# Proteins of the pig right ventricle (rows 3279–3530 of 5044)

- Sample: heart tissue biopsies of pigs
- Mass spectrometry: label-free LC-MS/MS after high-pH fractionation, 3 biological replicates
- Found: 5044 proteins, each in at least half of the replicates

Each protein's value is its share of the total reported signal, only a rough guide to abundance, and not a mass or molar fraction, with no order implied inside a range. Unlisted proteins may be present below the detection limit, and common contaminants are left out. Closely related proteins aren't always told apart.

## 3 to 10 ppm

| gene | accession | name |
| --- | --- | --- |
| ABCC1 | ENSSSCP00000008407 | Uncharacterized protein |
| ACOX1 | ENSSSCP00000018221 | peroxisomal acyl-coenzyme A oxidase 1 |
| ADAM10 | ENSSSCP00000004952 | Disintegrin and metalloproteinase domain-containing protein 10 |
| ADSS | ENSSSCP00000011592 | adenylosuccinate synthetase isozyme 2 |
| AIDA | ENSSSCP00000011551 | axin interactor, dorsalization associated |
| ARF5 | ENSSSCP00000017578 | Sus scrofa ADP-ribosylation factor 5 (ARF5), mRNA. |
| ARFIP2 | ENSSSCP00000015554 | ADP-ribosylation factor interacting protein 2 |
| ARHGAP25 | ENSSSCP00000008907 | Rho GTPase activating protein 25 |
| ARIH2 | ENSSSCP00000012120 | ariadne RBR E3 ubiquitin protein ligase 2 |
| AS-A | ENSSSCP00000027850 | arylsulfatase A |
| ASH2L | ENSSSCP00000019990 | ash2 (absent, small, or homeotic)-like (Drosophila) |
| ATF1 | ENSSSCP00000017098 | Sus scrofa cAMP responsive element binding protein 1 (CREB1), mRNA. |
| ATG7 | ENSSSCP00000012334 | Sus scrofa ATG7 autophagy related 7 homolog (S. cerevisiae) (ATG7), mRNA. |
| ATP6V1G1 | ENSSSCP00000005887 |  |
| AUP1 | ENSSSCP00000008826 | ancient ubiquitous protein 1 |
| BORCS6 | ENSSSCP00000020183 | chromosome 17 open reading frame 59 |
| BRD3 | ENSSSCP00000006159 | bromodomain containing 3 |
| C11orf54 | ENSSSCP00000015870 | chromosome 11 open reading frame 54 |
| C15orf61 | ENSSSCP00000005329 | chromosome 15 open reading frame 61 |
| C19orf53 | ENSSSCP00000014626 | chromosome 19 open reading frame 53 |
| C1R | ENSSSCP00000000717 | complement component 1, r subcomponent |
| C9orf78 | ENSSSCP00000022510 | chromosome 9 open reading frame 78 |
| CACNA1C | ENSSSCP00000025163 | Uncharacterized protein |
| CALCOCO1 | ENSSSCP00000027143 | calcium binding and coiled-coil domain 1 |
| CALCOCO2 | ENSSSCP00000018591 | calcium binding and coiled-coil domain 2 |
| CARD19 | ENSSSCP00000023409 | chromosome 9 open reading frame 89 |
| CBR3 | ENSSSCP00000012833 | carbonyl reductase 3 |
| CCDC25 | ENSSSCP00000024865 | coiled-coil domain containing 25 |
| CCNY | ENSSSCP00000011845 | cyclin Y |
| CDH11 | ENSSSCP00000003015 | cadherin 11, type 2, OB-cadherin (osteoblast) |
| CDK9 | ENSSSCP00000006022 | Sus scrofa cyclin-dependent kinase 9 (CDK9), mRNA. |
| CDKN1B | ENSSSCP00000023968 | cyclin-dependent kinase inhibitor 1B (p27, Kip1) |
| CEND1 | Q29026 | Cell cycle exit and neuronal differentiation protein 1 |
| CGI-51 | ENSSSCP00000026210 | Uncharacterized protein |
| CHD1L | ENSSSCP00000007145 | chromodomain helicase DNA binding protein 1-like |
| CHERP | ENSSSCP00000014734 | calcium homeostasis endoplasmic reticulum protein |
| CIAO1 | ENSSSCP00000008681 | cytosolic iron-sulfur assembly component 1 |
| CNOT3 | ENSSSCP00000003540 | CCR4-NOT transcription complex, subunit 3 |
| COMMD1 | ENSSSCP00000008940 | copper metabolism (Murr1) domain containing 1 |
| CPD | ENSSSCP00000018857 | carboxypeptidase D |
| CPN2 | ENSSSCP00000022729 | carboxypeptidase N, polypeptide 2 |
| CPSF2 | ENSSSCP00000002648 | Uncharacterized protein |
| CRBN | ENSSSCP00000012290 | cereblon |
| CRISP3 | ENSSSCP00000028167 | cysteine-rich secretory protein 3 |
| CSK | ENSSSCP00000002078 | c-src tyrosine kinase |
| CUL7 | ENSSSCP00000001800 | cullin 7 |
| CWC15 | ENSSSCP00000015885 | CWC15 spliceosome-associated protein |
| CWF19L1 | ENSSSCP00000011241 | CWF19-like 1, cell cycle control (S. pombe) |
| DHX29 | ENSSSCP00000026225 |  |
| DIAPH2 | ENSSSCP00000013271 | diaphanous-related formin 2 |
| DIP2C | ENSSSCP00000011911 | Uncharacterized protein |
| DIS3 | ENSSSCP00000010100 | DIS3 exosome endoribonuclease and 3-5 exoribonuclease |
| DMXL1 | ENSSSCP00000022166 | Dmx-like 1 |
| DNAJC7 | ENSSSCP00000018458 | DnaJ (Hsp40) homolog, subfamily C, member 7 |
| DOCK7 | ENSSSCP00000004130 | dedicator of cytokinesis 7 |
| DPP9 | ENSSSCP00000027818 | dipeptidyl-peptidase 9 |
| EARS2 | ENSSSCP00000011510 | glutamyl-tRNA synthetase 2, mitochondrial |
| EFEMP2 | ENSSSCP00000013792 | EGF containing fibulin-like extracellular matrix protein 2 |
| EFL1 | ENSSSCP00000001959 | Uncharacterized protein |
| EHBP1 | ENSSSCP00000008936 | Uncharacterized protein |
| EIF1B | P61220 | Eukaryotic translation initiation factor 1b |
| EIF2B5 | ENSSSCP00000022439 | eukaryotic translation initiation factor 2B, subunit 5 epsilon, 82kDa |
| EIF4G3 | ENSSSCP00000003812 |  |
| EIPR1 | ENSSSCP00000023668 | tumor suppressing subtransferable candidate 1 |
| EMC2 | ENSSSCP00000006445 | ER membrane protein complex subunit 2 |
| ENDOD1 | ENSSSCP00000015889 | endonuclease domain containing 1 |
| ENPEP | ENSSSCP00000009739 | glutamyl aminopeptidase (aminopeptidase A) |
| ENSSSCG00000000243 | ENSSSCP00000000258 | Platelet factor 4 |
| ENSSSCG00000000543 | ENSSSCP00000000573 | coiled-coil domain containing 91 |
| ENSSSCG00000000710 | ENSSSCP00000000757 | Uncharacterized protein |
| ENSSSCG00000002725 | ENSSSCP00000002940 |  |
| ENSSSCG00000003664 | ENSSSCP00000003969 | peptidylprolyl isomerase E (cyclophilin E) |
| ENSSSCG00000003808 | ENSSSCP00000004119 | Sus scrofa adenylate kinase 3-like 1 (AK3L1), nuclear gene encoding mitochondrial protein, mRNA. |
| ENSSSCG00000006109 | ENSSSCP00000006521 | family with sequence similarity 92, member A1 |
| ENSSSCG00000008057 | ENSSSCP00000008605 | N-acetylglucosamine-6-phosphate deacetylase |
| ENSSSCG00000011725 | ENSSSCP00000012495 | Uncharacterized protein |
| ENSSSCG00000011993 | ENSSSCP00000012777 |  |
| ENSSSCG00000013651 | ENSSSCP00000014513 | ferredoxin 1-like |
| ENSSSCG00000015934 | ENSSSCP00000016886 | peptidylprolyl isomerase G (cyclophilin G) |
| ENSSSCG00000017928 | ENSSSCP00000018993 | Uncharacterized protein |
| ENSSSCG00000020919 | ENSSSCP00000026106 | myeloid leukemia factor 1 |
| ENSSSCG00000021278 | ENSSSCP00000022870 | eukaryotic translation initiation factor 4B |
| ENSSSCG00000021431 | ENSSSCP00000019545 | transmembrane protein 223 |
| ENSSSCG00000022165 | ENSSSCP00000019167 | Uncharacterized protein |
| ENSSSCG00000022234 | ENSSSCP00000024056 | translocase of outer mitochondrial membrane 6 homolog (yeast) |
| ENSSSCG00000022439 | ENSSSCP00000021805 |  |
| ENSSSCG00000023560 | ENSSSCP00000022103 |  |
| ENSSSCG00000023884 | ENSSSCP00000024971 | Uncharacterized protein |
| ENSSSCG00000024308 | ENSSSCP00000025426 |  |
| ENSSSCG00000024838 | ENSSSCP00000020003 | Uncharacterized protein |
| ENSSSCG00000024950 | ENSSSCP00000020135 | Uncharacterized protein |
| ENSSSCG00000025215 | ENSSSCP00000026093 | Uncharacterized protein |
| ENSSSCG00000025959 | ENSSSCP00000022694 | Uncharacterized protein |
| ENSSSCG00000026518 | ENSSSCP00000024071 | Uncharacterized protein |
| ENSSSCG00000026732 | ENSSSCP00000023089 | Uncharacterized protein |
| ENSSSCG00000027046 | ENSSSCP00000025461 |  |
| ENSSSCG00000027283 | ENSSSCP00000021778 | Uncharacterized protein |
| ENSSSCG00000027350 | ENSSSCP00000027633 | dipeptidyl-peptidase 7 |
| ENSSSCG00000027677 | ENSSSCP00000021220 | ABI family, member 3 |
| ENSSSCG00000028150 | ENSSSCP00000026643 | LSM12 homolog (S. cerevisiae) |
| ENSSSCG00000028476 | ENSSSCP00000028220 | Peptidyl-prolyl cis-trans isomerase |
| ENSSSCG00000028971 | ENSSSCP00000022072 | Uncharacterized protein |
| ENSSSCG00000029294 | ENSSSCP00000027643 | heat shock factor binding protein 1 |
| ENSSSCG00000029481 | ENSSSCP00000025607 | complexin 1 |
| ENSSSCG00000030478 | ENSSSCP00000027922 | mitochondrial ribosomal protein L42 |
| ENSSSCG00000030519 | ENSSSCP00000026206 | Uncharacterized protein |
| EPB42 | ENSSSCP00000005080 | erythrocyte membrane protein band 4.2 |
| F11R | ENSSSCP00000006789 | Sus scrofa F11 receptor (F11R), mRNA. |
| FAM3C | ENSSSCP00000017600 | family with sequence similarity 3, member C |
| FAM45A | ENSSSCP00000011379 | family with sequence similarity 45, member A |
| FAM49A | ENSSSCP00000009186 | family with sequence similarity 49, member A |
| FARP1 | ENSSSCP00000022448 | Uncharacterized protein |
| FBXO7 | ENSSSCP00000000162 | Sus scrofa F-box protein 7 (FBXO7), mRNA. |
| FMR1 | ENSSSCP00000030836 | Uncharacterized protein |
| FOXK1 | ENSSSCP00000008096 | forkhead box K1 |
| FOXRED1 | ENSSSCP00000024663 | FAD-dependent oxidoreductase domain containing 1 |
| GAB1 | ENSSSCP00000009654 | GRB2-associated binding protein 1 |
| GBP2 | ENSSSCP00000007380 | Sus scrofa guanylate binding protein 2, interferon-inducible (GBP2), mRNA. |
| GEMIN5 | ENSSSCP00000018081 | gem (nuclear organelle) associated protein 5 |
| GGT5 | ENSSSCP00000010728 | gamma-glutamyltransferase 5 |
| GKAP1 | ENSSSCP00000023102 | G kinase anchoring protein 1 |
| GNAI3 | ENSSSCP00000007279 | Sus scrofa guanine nucleotide binding protein (G protein), alpha inhibiting activity polypeptide 3 (GNAI3), mRNA. |
| GOLGA5 | ENSSSCP00000002656 | golgin A5 |
| GSDMD | ENSSSCP00000007417 | gasdermin D |
| GTF2F1 | ENSSSCP00000014385 | general transcription factor IIF, polypeptide 1, 74kDa |
| GVIN1 | ENSSSCP00000015547 | Uncharacterized protein |
| HACL1 | ENSSSCP00000011942 | Uncharacterized protein |
| HDAC4 | ENSSSCP00000025173 | histone deacetylase 4 |
| HEXB | ENSSSCP00000014965 | Sus scrofa hexosaminidase B (beta polypeptide) (HEXB), mRNA. |
| HMGN4 | ENSSSCP00000024716 | high mobility group nucleosomal binding domain 4 |
| HTT | ENSSSCP00000009271 | Sus scrofa huntingtin (HDH), mRNA. |
| ICAM1 | ENSSSCP00000030081 | Sus scrofa intercellular adhesion molecule-1 (ICAM-1), mRNA. |
| IMPAD1 | ENSSSCP00000006654 | Sus scrofa inositol monophosphatase domain containing 1 (IMPAD1), mRNA. |
| IRF2BPL | ENSSSCP00000002593 | interferon regulatory factor 2 binding protein-like |
| IRGQ | ENSSSCP00000022114 | immunity-related GTPase family, Q |
| ITGAL | ENSSSCP00000029445 | Sus scrofa integrin, alpha L (antigen CD11A (p180), lymphocyte function-associated antigen 1 |
| ITSN2 | ENSSSCP00000009153 | intersectin 2 |
| KIF13A | ENSSSCP00000001142 | Uncharacterized protein |
| KIF1B | ENSSSCP00000003686 | kinesin family member 1B |
| KPNA1 | ENSSSCP00000020669 | Sus scrofa karyopherin alpha 1 (importin alpha 5) (KPNA1), mRNA. |
| LAD1 | ENSSSCP00000023277 | ladinin 1 |
| LBP | ENSSSCP00000019396 | Sus scrofa lipopolysaccharide binding protein (LBP), mRNA. |
| LEMD3 | ENSSSCP00000000500 | LEM domain containing 3 |
| LMF2 | ENSSSCP00000001032 | lipase maturation factor 2 |
| LOC396626 | ENSSSCP00000027369 | mitochondrial ribosomal protein L32 |
| M6PR | ENSSSCP00000000703 | mannose-6-phosphate receptor (cation dependent) |
| MAPK9 | ENSSSCP00000014895 | mitogen-activated protein kinase 9 |
| MATN2 | ENSSSCP00000006494 | matrilin 2 |
| MCU | ENSSSCP00000010970 | mitochondrial calcium uniporter |
| MICAL3 | ENSSSCP00000000818 | microtubule associated monooxygenase, calponin and LIM domain containing 3 |
| MMGT1 | ENSSSCP00000019475 | membrane magnesium transporter 1 |
| MTMR9 | ENSSSCP00000020633 | myotubularin related protein 9 |
| MTO1 | ENSSSCP00000019506 | mitochondrial tRNA translation optimization 1 |
| NCK1 | ENSSSCP00000025894 | NCK adaptor protein 1 |
| NCOA5 | ENSSSCP00000007926 | nuclear receptor coactivator 5 |
| NFKB2 | ENSSSCP00000011271 | Uncharacterized protein |
| NOVA2 | ENSSSCP00000003351 | neuro-oncological ventral antigen 2 |
| NUBP1 | ENSSSCP00000027421 |  |
| NUMB | ENSSSCP00000021728 | Uncharacterized protein |
| NUP43 | ENSSSCP00000004438 | nucleoporin 43kDa |
| OARD1 | ENSSSCP00000022125 | Uncharacterized protein |
| OLR1 | ENSSSCP00000000683 | oxidized low density lipoprotein (lectin-like) receptor 1 |
| OMA1 | ENSSSCP00000004145 | OMA1 zinc metallopeptidase |
| OSBPL1A | ENSSSCP00000004019 | oxysterol binding protein-like 1A |
| OSBPL9 | ENSSSCP00000022539 | oxysterol binding protein-like 9 |
| OXNAD1 | ENSSSCP00000011947 | oxidoreductase NAD-binding domain containing 1 |
| PARP3 | ENSSSCP00000024112 | poly (ADP-ribose) polymerase family, member 3 |
| PDE6C | ENSSSCP00000011169 | phosphodiesterase 6C, cGMP-specific, cone, alpha prime |
| PECR | ENSSSCP00000020415 | peroxisomal trans-2-enoyl-CoA reductase |
| PIN4 | ENSSSCP00000021537 | protein (peptidylprolyl cis/trans isomerase) NIMA-interacting, 4 (parvulin) |
| PLCD3 | ENSSSCP00000018370 | phospholipase C, delta 3 |
| PNKP | ENSSSCP00000003467 | polynucleotide kinase 3-phosphatase |
| PNN | ENSSSCP00000024321 | pinin, desmosome associated protein |
| POLD1 | ENSSSCP00000003489 | polymerase (DNA directed), delta 1, catalytic subunit |
| POLR2E | ENSSSCP00000027080 | polymerase (RNA) II (DNA directed) polypeptide E, 25kDa |
| POM121C | ENSSSCP00000008229 | Uncharacterized protein |
| PPIL3 | ENSSSCP00000017053 | peptidylprolyl isomerase (cyclophilin)-like 3 |
| PPL | ENSSSCP00000008464 | periplakin |
| PPP1R13B | ENSSSCP00000002753 |  |
| PPP1R14A | ENSSSCP00000021211 | Sus scrofa protein phosphatase 1, regulatory (inhibitor) subunit 14A (PPP1R14A), mRNA. |
| PREPL | ENSSSCP00000009016 | prolyl endopeptidase-like |
| PRPH | ENSSSCP00000000206 | peripherin |
| PSME3 | ENSSSCP00000018419 | Sus scrofa proteasome (prosome, macropain) activator subunit 3 (PA28 gamma |
| PTPRK | ENSSSCP00000004543 | protein tyrosine phosphatase, receptor type, K |
| RAP1GDS1 | ENSSSCP00000026369 | RAP1, GTP-GDP dissociation stimulator 1 |
| RAPGEF2 | ENSSSCP00000009475 | Rap guanine nucleotide exchange factor (GEF) 2 |
| RASGRP2 | ENSSSCP00000013850 | RAS guanyl releasing protein 2 (calcium and DAG-regulated) |
| RBBP6 | ENSSSCP00000008359 | retinoblastoma binding protein 6 |
| RBM17 | ENSSSCP00000011874 | RNA binding motif protein 17 |
| RCCD1 | ENSSSCP00000001992 | RCC1 domain containing 1 |
| RENBP | ENSSSCP00000013601 | renin binding protein |
| RIC8A | ENSSSCP00000015487 | RIC8 guanine nucleotide exchange factor A |
| RPAP3 | ENSSSCP00000019881 | RNA polymerase II associated protein 3 |
| RPP30 | ENSSSCP00000011148 | ribonuclease P/MRP 30kDa subunit |
| RPS6KB2 | ENSSSCP00000013727 | ribosomal protein S6 kinase, 70kDa, polypeptide 2 |
| RPTOR | ENSSSCP00000018157 | Uncharacterized protein |
| SAP18 | ENSSSCP00000022676 | Sin3A-associated protein, 18kDa |
| SCAF8 | ENSSSCP00000004397 | SR-related CTD-associated factor 8 |
| SCFD2 | ENSSSCP00000009423 | Uncharacterized protein |
| SEC23B | ENSSSCP00000007560 | Sec23 homolog B (S. cerevisiae) |
| SENP8 | ENSSSCP00000019273 | SUMO/sentrin specific peptidase family member 8 |
| SERPINA7 | ENSSSCP00000013341 | Sus scrofa serpin peptidase inhibitor, clade A (alpha-1 antiproteinase, antitrypsin), member 7 (SERPINA7), mRNA. |
| SFXN3 | ENSSSCP00000027504 | sideroflexin 3 |
| SHC1 | ENSSSCP00000028571 | SHC (Src homology 2 domain containing) transforming protein 1 |
| SLC25A30 | ENSSSCP00000022451 | solute carrier family 25, member 30 |
| SLC9A1 | ENSSSCP00000003872 | Sus scrofa solute carrier family 9 (sodium/hydrogen exchanger), member 1 (SLC9A1), mRNA. |
| SLTM | ENSSSCP00000004949 | Uncharacterized protein |
| SMAD2 | ENSSSCP00000004860 | mothers against decapentaplegic homolog 3 |
| SMAD5 | ENSSSCP00000030841 | Uncharacterized protein |
| SNAPIN | ENSSSCP00000020567 | SNAP-associated protein |
| SPG7 | ENSSSCP00000025196 | Uncharacterized protein |
| SRSF10 | ENSSSCP00000019622 | serine/arginine-rich splicing factor 10 |
| SRSF5 | ENSSSCP00000002510 | serine/arginine-rich splicing factor 5 |
| SUGP2 | ENSSSCP00000022837 | SURP and G patch domain containing 2 |
| TAOK3 | ENSSSCP00000010513 | TAO kinase 3 |
| TATDN3 | ENSSSCP00000016531 | TatD DNase domain containing 3 |
| TBC1D9B | ENSSSCP00000014900 | TBC1 domain family, member 9B (with GRAM domain) |
| TCAF1 | ENSSSCP00000017435 | family with sequence similarity 115, member A |
| TJP2 | ENSSSCP00000005639 | tight junction protein 2 |
| TNIK | ENSSSCP00000020924 | TRAF2 and NCK interacting kinase |
| TPK1 | ENSSSCP00000016393 | thiamin pyrophosphokinase 1 |
| TPMT | ENSSSCP00000001143 | thiopurine S-methyltransferase |
| TRAPPC12 | ENSSSCP00000019892 | trafficking protein particle complex 12 |
| TRIM59 | ENSSSCP00000029454 |  |
| TRIP12 | ENSSSCP00000024488 | Uncharacterized protein |
| TSC1 | ENSSSCP00000006142 | Uncharacterized protein |
| TSC2 | ENSSSCP00000008587 | tuberous sclerosis 2 |
| TTC7B | ENSSSCP00000002637 | Uncharacterized protein |
| TUBB4A | ENSSSCP00000014392 | tubulin, beta 4A class IVa |
| UBE2L6 | ENSSSCP00000025317 | Ubiquitin-conjugating enzyme E2L 6 |
| UBE4A | ENSSSCP00000016018 | ubiquitination factor E4A |
| UBR3 | ENSSSCP00000016892 | Uncharacterized protein |
| UCK1 | ENSSSCP00000006125 | uridine-cytidine kinase 1 |
| UNC45A | ENSSSCP00000001991 | unc-45 homolog A (C. elegans) |
| USP19 | ENSSSCP00000012128 | ubiquitin specific peptidase 19 |
| UXS1 | ENSSSCP00000008694 | UDP-glucuronate decarboxylase 1 |
| VAMP8 | ENSSSCP00000023622 | vesicle-associated membrane protein 8 |
| VCPIP1 | ENSSSCP00000006620 |  |
| VPS33A | ENSSSCP00000025751 | Sus scrofa vacuolar protein sorting 33 homolog A (S. cerevisiae) (VPS33A), mRNA. |
| VPS37C | ENSSSCP00000027073 | vacuolar protein sorting 37 homolog C (S. cerevisiae) |
| WASHC1 | ENSSSCP00000000794 |  |
| WDFY1 | ENSSSCP00000021461 | WD repeat and FYVE domain containing 1 |
| WDR18 | ENSSSCP00000014272 | WD repeat domain 18 |
| WDR91 | ENSSSCP00000017516 | WD repeat domain 91 |
| XRCC1 | ENSSSCP00000003309 | X-ray repair complementing defective repair in Chinese hamster cells 1 |
| XRCC6 | ENSSSCP00000000065 | X-ray repair complementing defective repair in Chinese hamster cells 6 |
| ZC2HC1A | ENSSSCP00000028020 | zinc finger, C2HC-type containing 1A |
| ZDHHC5 | ENSSSCP00000014008 | zinc finger, DHHC-type containing 5 |
| ZFR | ENSSSCP00000021759 |  |
| ZFYVE20 | ENSSSCP00000022943 | Uncharacterized protein |
| ZHX2 | ENSSSCP00000026992 | zinc fingers and homeoboxes 2 |
| ZNF512 | ENSSSCP00000009110 | zinc finger protein 512 |